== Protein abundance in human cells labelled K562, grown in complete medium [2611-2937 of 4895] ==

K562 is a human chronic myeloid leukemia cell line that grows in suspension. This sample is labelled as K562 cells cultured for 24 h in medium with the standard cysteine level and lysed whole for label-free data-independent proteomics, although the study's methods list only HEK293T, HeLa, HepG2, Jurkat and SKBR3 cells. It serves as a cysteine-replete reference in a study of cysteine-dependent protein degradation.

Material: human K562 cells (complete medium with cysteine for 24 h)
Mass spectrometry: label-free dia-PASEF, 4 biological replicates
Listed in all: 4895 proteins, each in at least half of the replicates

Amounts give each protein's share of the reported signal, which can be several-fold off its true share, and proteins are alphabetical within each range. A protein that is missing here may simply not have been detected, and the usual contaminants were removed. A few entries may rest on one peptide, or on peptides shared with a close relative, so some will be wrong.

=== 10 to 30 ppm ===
AARSD1
ACADVL
ACD
ACO1
ACSM3
ADAM10
ADPRS
AGL
AK9
AKAP1
ALDH16A1
ANKRD17
ANKRD39
ANXA3
AP1G1
AP1M1
APOO
ARAP1
ARF6
ARHGAP6
ARID1B
ARID4A
ARL1
ARL2
ARMT1
ATP5MF
ATP6V0A1
ATP6V1H
AURKAIP1
AVL9
BAZ1B
BCAP29
BCL2L1
BCL9L
BICD2
BOP1
BRAP
BTK
BUB1B
BUD31
C1orf174
C5orf22
CBFA2T3
CC2D1A
CDC25C
CDC34
CDC45
CDK12
CDR2
CERT1
CFAP298
CHAF1A
CHMP2A
CIAO2A
CIB1
CIZ1
CLASP2
CNOT2
COPS5
CPNE3
CPOX
CPSF2
CPSF4
CRLF3
CSK
CSPP1
CSTF1
DAG1
DCAF7
DCK
DCPS
DCTN3
DCUN1D5
DCXR
DDX27
DIS3
DLK1
DNAJB4
DNLZ
DYNC1LI2
ECPAS
EHBP1L1
EIF2A
EIF2B4
EIF4ENIF1
ELP2
EMC10
EMC8
EML4
ENOPH1
EPHX2
ERCC6
ETHE1
EXOSC10
EXOSC2
FAM177A1
FAM222B
FEZ2
FKBP14
FKBP9
FN3K
FOSL1
GAK
GAL
GALK1
GAN
GATD1
GGPS1
GLYR1
GNL3
GPATCH1
GRAP2
HADH
HAGH
HAUS6
HDDC3
HDLBP
HEXA
HIBADH
HIP1
HK2
HSF1
HSP90AA4P
HTATIP2
ICAM1
ICAM2
IGF2BP2
IGF2R
ILRUN
INO80E
INPPL1
INTS12
IRF2
JUNB
KIAA1191
KIF14
KIF2A
LACTB2
LAMTOR4
LANCL1
LBH
LENG1
LYRM4
MAFG
MAGED2
MAP3K7
MAP7D3
MBD1
MBD4
MDK
MEAF6
MED15
METTL14
MICALL2
MICOS10
MITF
MOB4
MPLKIP
MRPL58
MRPS6
MSH6
MTX2
MYBBP1A
NAA11
NAA38
NAPRT
NAT10
NAXE
NCK1
NCS1
NCSTN
NDUFAF3
NDUFB11
NDUFB2
NDUFB3
NEBL
NELFCD
NEMF
NFATC2
NFKBIE
NFYC
NGRN
NMI
NPC1
NR3C1
NT5C
NTPCR
NUP133
NUP155
NUP35
NUP54
NUP88
OARD1
OPLAH
OXLD1
PACSIN1
PAGE4
PATL1
PCNT
PCYT2
PDHB
PDS5A
PDXP
PELP1
PHF14
PHF3
PKN1
PNPT1
POLR1E
POLR2A
POLR3D
POR
PPP1R12C
PPP1R35
PPP2R1B
PPP2R5D
PPP4R3B
PRKAA1
PRKACA
PRKAR2B
PRKRA
PRKRIP1
PRMT3
PRPF31
PRR3
PSMC3IP
PSMG3
PTGR2
PTK2
PUDP
PURA
PYCR1
QNG1
RAB31
RAB8A
RABEPK
RALA
RANGRF
RBM4B
RBM5
RECQL
RELA
RERE
RHOT2
RHOXF2B/RHOXF2
RILP
RIOK1
RNASEH2A
RNF187
RPIA
RPN2
RRP1
RTF2
RTL10
SAAL1
SCAMP2
SCYL2
SDHA
SDHAF2
SEC23IP
SEC24B
SELENBP1
SEPTIN8
SHFL
SLC12A2
SLC25A24
SLC25A3
SMIM1
SMU1
SPINDOC
SRFBP1
SRP54
SRP72
SS18L2
STAT1
STAT3
STK4
STOML2
STRN
STT3A
STX4
STXBP5
SUCLG2
SULT1A1
TAB1
TARBP2
TBCD
TBCE
TCF20
TESC
THOC2
TMBIM1
TMEM123
TMUB1
TMX1
TNRC6B
TOMM40
TRIM33
TRIP13
TTC4
TXNRD2
UBE2G2
UBLCP1
UNC13D
UPF3A
USP47
VDAC3
VPS25
VPS4A
VTI1B
WDHD1
WDR26
WDR70
WDR74
WRNIP1
XRCC1
XRN2
YIPF4
YTHDF1
ZEB2
ZFAND3
ZFPL1
ZFX
ZNF622
ZNF639
ZNF691
ZNF8